**Xenopus tropicalis coro1c (Coronin) [Q6P1T9]**

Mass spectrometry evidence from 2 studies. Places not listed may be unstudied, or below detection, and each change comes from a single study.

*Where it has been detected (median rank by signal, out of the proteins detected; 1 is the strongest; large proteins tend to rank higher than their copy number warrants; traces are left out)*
  toe tip with claw  rank 210 of 2100 (1 study)
  toe tip  rank 270 of 2300 (1 study)
  back skin  rank 330 of 2100 (1 study)
  embryo  rank 570 of 1900 (1 study)